== Mus musculus Tm7sf3 – Transmembrane 7 superfamily member 3 ==

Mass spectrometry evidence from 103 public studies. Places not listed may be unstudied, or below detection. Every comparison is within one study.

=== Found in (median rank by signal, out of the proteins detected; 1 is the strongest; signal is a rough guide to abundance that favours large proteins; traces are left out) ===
- Y1 cells: #300 of 3400 (1 study)
- mini-oocytes: #890 of 6000 (1 study)
- lymph node fibroblastic reticular cells: #750 of 2800 (1 study)
- MII oocytes: #1600 of 5200 (2 studies, 1300 to 1900)
- late 2-cell embryo: #1700 of 5200 (2 studies, 1300 to 2100)
- full-grown oocytes: #1500 of 3800 (2 studies, 960 to 2000)
- late 1-cell embryo: #1800 of 5200 (2 studies, 1400 to 2100)
- T-cell blasts: #1800 of 4100 (1 study)
- bone marrow: #2500 of 7600 (2 studies, 2300 to 2700)
- blood myeloid cells: #2500 of 6000 (1 study)
- primary neurons: #3200 of 9200 (1 study)
- oocytes: #2100 of 3600 (4 studies, 1400 to 3300)
- AML cells: #2600 of 5600 (1 study)
- cancer-associated fibroblasts: #2700 of 5500 (1 study)
- neural stem cells: #2300 of 4000 (1 study)
- hepatoma cells: #3400 of 8600 (1 study)
- astrocytes: #3000 of 6400 (2 studies, 2800 to 3300)
- hippocampal neurons: #3200 of 7300 (2 studies, 3200 to 3300)
- splenic red pulp macrophages: #3100 of 6400 (1 study)
- podocytes: #3300 of 7400 (1 study)
- bone marrow inflammatory monocytes: #3200 of 6700 (1 study)
- Hepa 1-6 cells: #3100 of 6100 (2 studies, 2600 to 3600)
- spinal cord stem cell cultures: #3600 of 7700 (1 study)
- lineage-negative bone marrow cells: #2600 of 4000 (1 study)
- B16 cells: #3100 of 5600 (1 study)
- cortical cultures: #2800 of 4200 (1 study)
- microglia: #3900 of 8500 (2 studies, 3100 to 4700)
- forearm bone: #3500 of 6400 (1 study)
- Ba/F3 cells: #3100 of 4900 (1 study)
- embryonic stem cells: #3600 of 6400 (4 studies, 2300 to 4900)
- pluripotent stem cells: #3800 of 7000 (1 study)
- kidney tubules: #3700 of 6600 (1 study)
- liver: #3900 of 7300 (7 studies, 2900 to 5100)
- MIN6 cells: #4200 of 8300 (1 study)
- fibroblasts: #4200 of 7900 (1 study)
- small intestine epithelium: #3300 of 4900 (1 study)
- spleen: #4300 of 8100 (4 studies, 2800 to 5600)
- gonadal white adipocytes: #4200 of 7600 (1 study)
- tenocytes: #3800 of 6200 (1 study)
- jejunum: #4300 of 7600 (2 studies, 2700 to 5800)
- femur: #3900 of 6200 (1 study)
- spinal cord macrophages: #4500 of 8400 (1 study)
- N9 microglia: #4000 of 6300 (1 study)
- kidney: #4400 of 7300 (4 studies, 3100 to 7000)
- NSC-34 cells: #4100 of 6300 (1 study)
- cortical neurons: #4400 of 6900 (1 study)
- bone marrow-derived macrophages: #4400 of 7000 (4 studies, 3500 to 5600)
- CGR8 cells: #4100 of 6000 (1 study)
- pelvis: #4200 of 6100 (1 study)
- cerebellum: #4100 of 6000 (1 study)
- hippocampus: #4400 of 6700 (2 studies)
- ML-1 cells: #4500 of 7000 (1 study)
- blood progenitor cells: #5000 of 8300 (1 study)
- hepatocytes: #4700 of 7100 (2 studies, 4300 to 5100)
- hematopoietic progenitor cells: #4500 of 6600 (1 study)
- embryonic fibroblasts: #5100 of 8500 (2 studies, 4600 to 5700)
- NIH-3T3 cells: #4600 of 6800 (1 study)
- cortex: #4600 of 6700 (1 study)
- cortical astrocytes: #4600 of 6500 (1 study)
- pancreatic islets: #5200 of 8500 (2 studies, 5000 to 5400)
- Th2 cells: #5000 of 7200 (1 study)
- C2C12 cells: #5000 of 7200 (1 study)
- IMG microglial cells: #5400 of 8300 (1 study)
- colon: #5700 of 8800 (1 study)
- subcutaneous adipose tissue: #5700 of 8700 (1 study)
- visceral adipose tissue: #5700 of 8700 (1 study)
- kidney glomerulus: #5900 of 8800 (1 study)

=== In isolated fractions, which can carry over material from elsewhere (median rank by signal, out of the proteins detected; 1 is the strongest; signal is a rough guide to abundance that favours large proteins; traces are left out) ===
- B16-F1 cells, extracellular vesicles: #340 of 1500 (1 study)
- B16-F1R2 cells, extracellular vesicles: #370 of 1500 (1 study)
- B16-F10 cells, extracellular vesicles: #400 of 1400 (2 studies, 380 to 420)
- bone marrow, membranes: #2400 of 8500 (1 study)

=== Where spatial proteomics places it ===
- lysosome (UniProt gives cell membrane): E14TG2a cells

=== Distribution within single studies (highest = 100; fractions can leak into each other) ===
- late 2-cell embryo 100, MII oocytes 94, 4-cell embryo 93, late 1-cell embryo 91, down to blastocyst 37
- bone marrow 100, spleen 75, kidney 37, lung 30, down to liver 18
- fractions of 4T1 cells: motile vesicles 100, small extracellular vesicles 80, 2800 g pellet 48, blebbisomes 47, down to large extracellular vesicles 28

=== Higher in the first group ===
- 2i + LIF medium vs serum + LIF medium — 46C mouse embryonic stem cells — 1.6-fold (n=2)
- postnatal day 15 vs day 10 — oocytes isolated from mouse ovaries — 2.2-fold (n=6)
- beta-cell Vps41 knockout vs floxed control — pancreatic islets of female mice — 1.9-fold (n=3)
- hypoxia vs normoxia, wild type — murine T cells — 1.7-fold (n=4)

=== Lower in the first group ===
- blastocyst vs full-grown oocyte — blastocysts from C57BL/6J female x PWK/PhJ male mice, cultured in vitro from 8-cell embryos vs full-grown oocytes of C57BL/6J female mice — quantified only in Full-grown oocyte (n=2)
- GATA-2 -77 enhancer mutant vs wild type — FACS-sorted blood progenitor cells from mice — 3.2-fold (n=3)
- wild-type C. rodentium-attached cells (6 dpi) vs uninfected — EpCAM+ colonic epithelial cells sorted from distal colon of C57BL/6 mice — 1.4-fold (n=3)
- 48 h of epiblast-like cell induction vs untreated — mouse embryonic stem cells (E14TG2a) differentiated towards epiblast-like cells — 2.1-fold (n=4)
- 72 h of epiblast-like cell induction vs untreated — mouse embryonic stem cells (E14TG2a) differentiated towards epiblast-like cells — 2.6-fold (n=4)
- low arginine vs normal arginine medium, both with DMSO — mouse MBEC4 brain microvascular endothelial cells — 3-fold (n=3)
- low arginine vs normal arginine medium, both with GCN2iB — mouse MBEC4 brain microvascular endothelial cells — 4-fold (n=3)
- Ndufs4 knockout vs non-targeting control — allograft tumors of mouse melanoma cells grown in C57BL/6 mice — 1.7-fold (n=4)
- IFN-γ activation vs resting — phagosomes isolated from RAW264.7 mouse macrophages — quantified only in resting (n=3)
- early pachytene vs zygotene spermatocytes — sorted male germ cells from mouse testis — 3-fold (n=3)
- 4 weeks vs 1 week of age — spleen of C57BL/6J mice — 1.8-fold (n=10)

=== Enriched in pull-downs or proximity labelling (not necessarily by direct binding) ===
- LysoTag lysosome IP vs mock IP, wild-type VPS35 — anti-HA pull-downs from immortalized mouse embryonic fibroblasts — 47-fold (n=6)
- LysoTag lysosome IP vs mock IP, VPS35 D620N — anti-HA pull-downs from immortalized mouse embryonic fibroblasts — 44-fold (n=6)
- LysoTag lysosome IP vs mock IP — anti-HA pull-downs from homozygous VPS35 D620N knock-in mouse embryonic fibroblasts — 17-fold (n=6)
- LysoTag (L+) lysosome IP vs control (L-) IP — lysosome immunoprecipitates from liver of adult mice — 88-fold (n=3)
- TMEM192-3xHA anti-HA LysoIP vs untagged background, cells without human APOE — anti-HA lysosome immunoprecipitates from mouse Neuro-2a neuroblastoma cells — 16-fold (n=3)
- TMEM192-3xHA anti-HA LysoIP vs untagged background, cells expressing human APOE3 — anti-HA lysosome immunoprecipitates from mouse Neuro-2a neuroblastoma cells — 41-fold (n=3)
- TMEM192-3xHA anti-HA LysoIP vs untagged background, cells expressing human APOE4 — anti-HA lysosome immunoprecipitates from mouse Neuro-2a neuroblastoma cells — 32-fold (n=3)

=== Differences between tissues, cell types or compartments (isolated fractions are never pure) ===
- MoVes vs large EVs — extracellular vesicles from mouse 4T1 breast cancer cells — 3.1-fold higher (n=3)
- brain capillary fraction vs whole brain lysate — Mus musculus — 4.4-fold higher (n=4)
- TIS vs parental cell lysate — Mus musculus T-cell blasts — quantified only in CD4 T cells (n=3)
- TIS vs parental cell lysate — Mus musculus T-cell blasts — quantified only in CD8 T cells (n=3)